# Crlf3 – Cytokine receptor-like factor 3, Mus musculus

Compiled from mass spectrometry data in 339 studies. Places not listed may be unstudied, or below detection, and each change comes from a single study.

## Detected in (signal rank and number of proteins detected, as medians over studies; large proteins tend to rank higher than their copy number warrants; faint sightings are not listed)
• activated CD4+ T cells | no. 260 of 4600 (2 studies, 180 to 340)
• naive CD4+ T cells | no. 290 of 3500 (4 studies, 110 to 460)
• splenic CD4+ T cells | no. 280 of 1700 (1 study)
• fetal liver HSPCs | no. 420 of 3300 (1 study)
• naive CD8+ T cells | no. 560 of 4700 (2 studies, 480 to 630)
• marginal zone B cells | no. 640 of 4900 (1 study)
• splenic marginal zone B cells | no. 640 of 4900 (1 study)
• induced regulatory T cells | no. 560 of 3800 (1 study)
• spleen T cells | no. 600 of 3300 (1 study)
• peritoneal mast cells | no. 730 of 4700 (1 study)
• Hoxb8-derived neutrophils | no. 680 of 3900 (1 study)
• CD4+ T cells | no. 880 of 6100 (9 studies, middle half 710 to 1100)
• blood progenitor cells | no. 1100 of 8300 (1 study)
• spinal cord macrophages | no. 1200 of 8400 (1 study)
• spleen B cells | no. 1000 of 5900 (2 studies, 910 to 1100)
• blood basophils | no. 830 of 3700 (1 study)
• lung adenocarcinoma cells | no. 1000 of 5500 (1 study)
• splenic red pulp macrophages | no. 1100 of 6400 (1 study)
• N9 microglia | no. 1200 of 6300 (1 study)
• AML cells | no. 1200 of 5600 (1 study)
• synovial fluid cells | no. 880 of 3100 (1 study)
• bone marrow neutrophils | no. 970 of 3700 (4 studies, 580 to 2100)
• CLU177 cells | no. 1000 of 4100 (1 study)
• bone marrow inflammatory monocytes | no. 1300 of 6700 (1 study)
• Hoxb8 progenitor cells | no. 1100 of 4800 (1 study)
• CD8+ T cells | no. 1300 of 6500 (15 studies, middle half 1000 to 1600)
• mast cells | no. 1300 of 6600 (1 study)
• bone marrow monocytes | no. 1100 of 4100 (1 study)
• thymus | no. 1500 of 7800 (3 studies, 730 to 2800)
• CGR8 cells | no. 1300 of 6000 (1 study)
• activated splenocytes | no. 1200 of 5000 (1 study)
• bone marrow pro/pre-B cells | no. 1100 of 4200 (1 study)
• femur | no. 1400 of 6200 (1 study)
• pelvis | no. 1400 of 6100 (1 study)
• activated B cells | no. 1500 of 7800 (2 studies, 1500 to 1600)
• peritoneal exudate cells | no. 1200 of 4700 (1 study)
• forearm bone | no. 1400 of 6400 (1 study)
• gastruloids | no. 1300 of 5000 (1 study)
• spleen | no. 1400 of 6100 (13 studies, middle half 1000 to 1600)
• lineage-negative bone marrow cells | no. 1200 of 4000 (1 study)
• spermatogonia | no. 1400 of 5900 (2 studies, 1400 to 1500)
• natural killer cells | no. 1300 of 4600 (2 studies, 1100 to 1500)
• lung neutrophils | no. 1300 of 4000 (2 studies, 1000 to 1500)
• peritoneal macrophages | no. 1700 of 6800 (1 study)
• cytotoxic T cells | no. 1700 of 6600 (5 studies, 1200 to 1900)
• pre-B cells | no. 1100 of 3000 (2 studies, 1100 to 1200)
• B cells | no. 1600 of 6000 (3 studies, 690 to 2300)
• γδT17 cells | no. 1700 of 6100 (1 study)
• Hepa 1-6 cells | no. 1900 of 7800 (1 study)
• reticulocytes | no. 990 of 2000 (1 study)
• cultured microglia | no. 1900 of 7000 (1 study)
• cancer-associated fibroblasts | no. 1700 of 5500 (1 study)
• iKras PDAC cells | no. 1600 of 5100 (1 study)
• Hoxb8-FL cells | no. 1200 of 2600 (1 study)
• calvaria | no. 1600 of 4600 (1 study)
• hematopoietic progenitor cells | no. 1900 of 6600 (1 study)
• spermatocytes | no. 1900 of 7000 (1 study)
• immortalized bone marrow-derived macrophages | no. 1700 of 5100 (3 studies, 1500 to 2300)
• MutuDC cells | no. 1900 of 6400 (1 study)
• bone marrow-derived dendritic cells | no. 1400 of 3200 (1 study)
• activated T cells | no. 1200 of 2300 (1 study)
• Ba/F3 cells | no. 1700 of 4900 (3 studies, 1300 to 1800)
• T-cell blasts | no. 1600 of 4100 (1 study)
• subcutaneous white adipose tissue | no. 2000 of 6100 (3 studies, 900 to 4000)
• T cells | no. 1800 of 5100 (4 studies, 540 to 2100)
• LSK hematopoietic stem and progenitor cells | no. 1000 of 1500 (1 study)
• BV-2 cells | no. 2100 of 6200 (3 studies, 1900 to 3500)
• bone marrow-derived macrophages | no. 2100 of 6200 (8 studies, middle half 1900 to 2200)
• bone marrow | no. 1800 of 4400 (4 studies, 1600 to 2200)
• posterior presomitic mesoderm | no. 2300 of 7400 (1 study)
• cardiac outflow tract | no. 2200 of 6200 (1 study)
• pancreatic cancer cells | no. 2300 of 7100 (1 study)
• microglia | no. 2100 of 6000 (9 studies, middle half 1500 to 2400)
• BMA3.1A7 cells | no. 2100 of 5500 (1 study)
• preosteoclasts | no. 2100 of 5600 (1 study)
• MPC3 cells | no. 1400 of 2500 (1 study)
• lymph node T cells | no. 2300 of 7000 (1 study)
• Th17 cells | no. 1600 of 3100 (1 study)
• RAW264.7 cells | no. 2000 of 5100 (4 studies, 1100 to 2300)
• anterior presomitic mesoderm | no. 2500 of 7500 (1 study)
• cortical astrocytes | no. 2300 of 6500 (1 study)
• tenocytes | no. 2300 of 6200 (1 study)
• blood myeloid cells | no. 2200 of 6000 (1 study)
• hematopoietic stem cells | no. 2100 of 5100 (2 studies, 810 to 3300)
• LM3 cells | no. 2200 of 5800 (1 study)
• J774A.1 cells | no. 2200 of 5900 (1 study)
• right atrium | no. 2200 of 5500 (1 study)
• ML-1 cells | no. 2400 of 7000 (1 study)
• left atrium | no. 2200 of 5500 (1 study)
• monocytic MDSCs | no. 1300 of 1900 (1 study)
• peripheral nerve | no. 1600 of 2900 (1 study)
• embryonic stem cells | no. 2100 of 5000 (22 studies, middle half 1900 to 2700)
• Th2 cells | no. 2600 of 7200 (2 studies, 1900 to 3200)
• somites | no. 2700 of 7500 (1 study)
• embryo | no. 2300 of 5700 (1 study)
• Pfa1 cells | no. 2000 of 4100 (1 study)
• AML12 cells | no. 2400 of 5800 (2 studies, 2300 to 2400)
• lung | no. 2400 of 5800 (17 studies, middle half 1900 to 3200)
• small cell lung cancer cells | no. 2400 of 5700 (1 study)
• Hoxb8-derived macrophages | no. 2300 of 5100 (2 studies, 1700 to 2900)
• aorta | no. 2300 of 4800 (1 study)
• neuroblastoma tumor | no. 3000 of 8200 (2 studies)
• testis | no. 2800 of 7200 (5 studies, 1900 to 5300)
• immortalized macrophages | no. 2300 of 4900 (1 study)
• NIH-3T3 cells | no. 2500 of 5700 (5 studies, 2100 to 3600)
• head | no. 2500 of 5800 (1 study)
• C2C12 cells | no. 2600 of 6100 (2 studies, 2500 to 2800)
• pancreatic cancer organoids | no. 2400 of 5100 (1 study)
• liver endothelial cells | no. 2200 of 4100 (1 study)
• preMegE bone marrow progenitors | no. 2300 of 4200 (1 study)
• embryonic fibroblasts | no. 2800 of 6400 (18 studies, middle half 2200 to 3900)
• leukemia stem cells | no. 2700 of 6100 (2 studies, 1900 to 3600)
• Pfa1 embryonic fibroblasts | no. 1900 of 2800 (1 study)
• alveolar macrophages | no. 2300 of 4000 (1 study)
• calvarial osteoblasts | no. 2500 of 4800 (1 study)
• oocytes | no. 2200 of 3700 (3 studies, 2000 to 2400)
• visceral adipose tissue | no. 2900 of 6400 (2 studies, 2800 to 3000)
• muscle stem cells | no. 3100 of 6900 (1 study)
• subcutaneous adipose tissue | no. 2900 of 6200 (2 studies, 2200 to 3600)
• glomeruli | no. 3700 of 9700 (1 study)
• retina | no. 2600 of 4800 (7 studies, 1900 to 3300)
• full-grown oocytes | no. 2200 of 3400 (1 study)
• IMG microglial cells | no. 3300 of 7700 (2 studies, 3200 to 3500)
• kidney glomerulus | no. 3700 of 8800 (1 study)
• osteoclasts | no. 2300 of 3400 (1 study)
• round spermatids | no. 3100 of 6100 (2 studies, 3100 to 3200)
• midbrain | no. 2900 of 5100 (1 study)
• diaphragm | no. 3100 of 6100 (1 study)
• bEnd.3 cells | no. 2900 of 5300 (2 studies, 2900 to 3000)
• B16 cells | no. 3000 of 5600 (1 study)
• pluripotent stem cells | no. 3400 of 7000 (1 study)
• sciatic nerve | no. 3300 of 6700 (4 studies, 2200 to 3900)
• heart left ventricle | no. 2800 of 4600 (2 studies, 2500 to 3100)
• muscle | no. 2400 of 3500 (1 study)
• NSC-34 cells | no. 3300 of 6300 (1 study)
• heart | no. 3300 of 6200 (4 studies, 2600 to 4900)
• brown adipose tissue | no. 3500 of 7000 (2 studies, 3200 to 3800)
• lung tumor | no. 3100 of 5500 (1 study)
• MH22a cells | no. 3400 of 6300 (1 study)
• cerebellum | no. 3300 of 6000 (1 study)
• retinal progenitor cells | no. 2900 of 4700 (1 study)
• LLC cells | no. 3200 of 5500 (1 study)
• spinal cord stem cell cultures | no. 3800 of 7700 (1 study)
• striatum | no. 3100 of 5100 (1 study)
• MEF cells | no. 3100 of 5100 (1 study)
• jejunum | no. 3800 of 7600 (2 studies, 3600 to 4000)
• mIMCD-3 cells | no. 3100 of 5100 (2 studies, 3000 to 3200)
• gonadal white adipocytes | no. 3900 of 7600 (1 study)
• primary myoblasts | no. 3400 of 6000 (1 study)
• dorsal root ganglion | no. 4200 of 8800 (2 studies)
• left ventricle | no. 3100 of 4900 (1 study)
• colon | no. 4100 of 8200 (4 studies, 2100 to 5200)
• podocytes | no. 3900 of 7400 (1 study)
• pancreatic epithelial cells | no. 3300 of 5400 (1 study)
• fibroblasts | no. 3600 of 6400 (2 studies, 3200 to 4100)
• right ventricle | no. 3300 of 5100 (1 study)
• embryo head | no. 4000 of 7400 (1 study)
• hippocampus | no. 3800 of 6700 (2 studies, 3600 to 4000)
• hepatoma cells | no. 4400 of 8600 (1 study)
• gonadal adipose tissue | no. 3900 of 6400 (1 study)
• cortical neurons | no. 3400 of 4900 (1 study)
• liver | no. 4000 of 6500 (26 studies, middle half 3400 to 4300)
• liver sinusoidal endothelial cells | no. 4100 of 6500 (1 study)
• Neuro-2a cells | no. 4300 of 7200 (2 studies, 3800 to 4800)
• E0771 cells | no. 4000 of 6000 (1 study)
• brain | no. 4700 of 8100 (4 studies, 3900 to 5200)
• cortex | no. 4300 of 6700 (1 study)
• thalamus | no. 4900 of 8800 (1 study)
• astrocytes | no. 4400 of 6800 (2 studies, 4000 to 4800)
• B16-F10 cells | no. 4600 of 7400 (1 study)
• intestine | no. 4800 of 7800 (2 studies, 4600 to 4900)
• ovary | no. 4500 of 6900 (2 studies, 4100 to 4900)
• hippocampal neurons | no. 4800 of 8000 (1 study)
• cerebral cortex | no. 4600 of 7000 (3 studies, 4300 to 5400)
• small intestine | no. 4600 of 6900 (1 study)
• thoracic aorta | no. 5000 of 7900 (1 study)
• kidney | no. 4800 of 7400 (6 studies, 2100 to 5600)
• primary neurons | no. 5500 of 9200 (1 study)
• large intestine | no. 5000 of 7300 (1 study)
• forebrain | no. 5100 of 7600 (1 study)

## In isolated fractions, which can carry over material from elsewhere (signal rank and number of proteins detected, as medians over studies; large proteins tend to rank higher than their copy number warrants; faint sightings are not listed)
• bone marrow, cytoplasm | no. 900 of 7300 (1 study)
• bone marrow neutrophils, neutrophil extracellular traps | no. 880 of 4600 (1 study)
• embryonic stem cells, cytosol | no. 920 of 3300 (1 study)
• stem cells, chromatin | no. 1100 of 4300 (1 study)
• bone marrow neutrophils, neutrophil extracellular traps (Mus musculus with SFTS virus) | no. 1200 of 4200 (1 study)
• bone marrow, membranes | no. 2600 of 8900 (1 study)

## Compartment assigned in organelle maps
• cytosol | E14TG2a cells

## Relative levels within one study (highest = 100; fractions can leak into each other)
• right atrium 100, left atrium 90, right ventricle 29, left ventricle 28
• spleen 100, thymus 71, lung 27
• bone marrow 100, spleen 94, lung 55, subcutaneous white adipose tissue 39, down to brain 21
• fractions of neural stem cells: cytosol 100, whole 56, nucleus 18

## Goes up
• 4 weeks vs 1 week of age, in brain of C57BL/6J mice: 1.7× (n=9)
• day 3 vs day 0 of reprogramming, CYLD-deficient, in mouse embryonic fibroblasts and early iPSC colonies during reprogramming with Yamanaka factors: 1.5× (n=3)
• Yamanaka factor induction (i4F-NES) vs control, in cortex of E15.5 mouse embryos: 1.9× (n=4)
• medium from Atg7 knockout adipocytes vs medium from wild type adipocytes, both on high-fat diet, in medium conditioned for 24 h by gonadal white adipose tissue adipocytes from high-fat-diet-fed mice: 2.3× (n=4)
• heterozygous Chchd10 mutant knock-in vs wild type, in heart tissue of mice: 1.5× (n=4)
• day 4 neutrophils vs day 0 progenitors, control cells, in neutrophils differentiated from mouse Hoxb8 cells for 4 days vs mouse Hoxb8 cell-derived progenitors, before differentiation: 2.2× (n=3)
• Pam3CSK4 priming then transfected Kdo2-lipid A vs untreated, in immortalized bone-marrow-derived macrophages from mice: 1.6× (n=3)
• ethanol vs untreated, in wild-type cells, in mouse kidney medullary (KM) cells: 2.1× (n=3)
• Neisseria OMVs (50 µg/mL, 24 h) vs PBS, in mouse macrophages in culture: 1.9× (n=3)
• monocytic MDSC vs TAM, in purified monocytic myeloid-derived suppressor cells differentiated ex vivo from bone marrow of C57BL/6 mice vs ex vivo differentiated bone marrow-derived myeloid cells of C57BL/6 mice cultured in B16F0-MCSF conditioned medium: 6.8× (n=3)
• cerulein-induced acute pancreatitis vs sham, in pancreas of mice: 1.6× (n=6)
• round spermatids vs late diplotene spermatocytes, in sorted male germ cells from mouse testis: 1.5× (n=3)

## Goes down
• trametinib plus nintedanib (7 days) vs untreated, in secreted proteins in concentrated culture supernatant of mouse 9091 pancreatic cancer cells: 2.3× (n=3)
• LPS + IL-4 stimulation vs naive, in primary B cells from mouse lymph nodes, activated in culture: 1.8× (n=3)
• activated vs naive, in primary B cells from mouse lymph nodes: 1.6× (n=3)
• anti-CD40 + IL-4 (40 h) vs naive, in B cells purified from lymph nodes of adult C57BL/6 mice: 2.4× (n=3)
• anti-IgM (40 h) vs naive, in B cells purified from lymph nodes of adult C57BL/6 mice: 2.1× (n=3)
• anti-IgM + anti-CD40 (40 h) vs naive, in B cells purified from lymph nodes of adult C57BL/6 mice: 2.5× (n=3)
• anti-IgM + anti-CD40 + IL-4 (40 h) vs naive, in B cells purified from lymph nodes of adult C57BL/6 mice: 2.4× (n=3)
• anti-IgM + IL-4 (40 h) vs naive, in B cells purified from lymph nodes of adult C57BL/6 mice: 2.7× (n=3)
• Dot1l knockout vs wild type, in mouse CD8 T cells activated and expanded in culture for 8 days: 2.2× (n=4)
• SGC-0946 vs DMSO, in mouse CD8 T cells activated and expanded in culture for 8 days: 2× (n=4)
• CD3/CD28 stimulation for 48 h vs not stimulated, Foxk1 knockout, in CD8+ T cells from wild-type mice: 2.4× (n=4)
• Becn1 knockout vs wild type, E16.5, in sorted Lin-Sca1+c-Kit+ hematopoietic stem and progenitor cells from E16.5 fetal liver of mice: 4.4× (n=3)
• 72 h vs 0 h, in mouse embryonic stem cell-derived gastruloids: 1.6× (n=3)
• 96 h vs 0 h, in mouse embryonic stem cell-derived gastruloids: 1.8× (n=3)
• 120 h vs 0 h, in mouse embryonic stem cell-derived gastruloids: 1.9× (n=3)
• postnatal day 1 vs embryonic day 15.5, wild type, in whole lenses of postnatal day 1 C57BL/6J mice vs whole lenses of embryonic day 15.5 C57BL/6J mice: 1.3× (n=3)
• APP NL-G-F knock-in vs wild type, 12 months old, in CD11b-positive microglia isolated from cerebrum of mice: 1.7× (n=3)
• 24 h activation with anti-CD3/CD28 vs resting, young mice, in naive CD4+ T cells purified from spleens of mice: 2.1× (n=3)
• activated (CD11a-positive) vs control (CD11a-negative) CD4+ T cells, in wild-type mice, in flow-sorted splenic CD4+ T cells from Plasmodium chabaudi-infected mice at day 6 of infection: 2.3× (n=3)
• activated (CD11a-positive) vs control (CD11a-negative) CD4+ T cells, in P2rx7 knockout mice, in flow-sorted splenic CD4+ T cells from Plasmodium chabaudi-infected mice at day 6 of infection: 2.8× (n=3)
• cold (5 °C) vs thermoneutral (30 °C), 3 weeks, in subcutaneous white adipose tissue of male C57BL/6J mice: 1.5× (n=5)

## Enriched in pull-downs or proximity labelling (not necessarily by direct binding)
• 10 µM sterculic acid vs vehicle, no LPS, in streptavidin pull-downs of biotin-tetrazine clicked proteins from mouse DC2.4 dendritic cells: 2× (n=3)

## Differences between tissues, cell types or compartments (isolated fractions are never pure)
• dorsal spinal cord vs dorsal root ganglia, in Mus musculus: 1.9× lower (n=6)
• nuclear extract vs cytosolic fraction, in fractions of E14 mouse embryonic stem cells: 6.2× lower (n=2)
• BFP-positive vs reporter-negative cells, in FACS-sorted cells from mouse embryonic stem cell-derived gastruloids: 2.4× higher (n=3)
• left atrium vs left ventricle, in heart tissue of mice: 3.1× higher (n=3)
• lung vs kidney, in Mus musculus: quantified only in lung (n=3)
• lung vs liver, ZT7, in Mus musculus nuclear extract: 4.7× higher (n=3)
• nucleus vs cytosol, in mouse neural stem cells: 5.2× lower (n=4)
• sorted mast cells vs total peritoneal exudate cells, in Mus musculus: 1.7× higher (n=6)
• preCFU-E vs preMegE, both wild type, in Mus musculus: 2.7× lower (n=3)
• outer nuclear layer vs photoreceptor segments, in control mice, in Mus musculus: 2× lower (n=6)
• right atrium vs right ventricle, in heart tissue of mice: 3.3× higher (n=3)
• exosomes vs parental cell lysate, in Mus musculus T-cell blasts: 7× lower (n=3)
• exosomes vs parental cell lysate, in Mus musculus T-cell blasts: 3× lower (n=3)
• thymus vs spleen, in Mus musculus: 1.6× lower (n=3)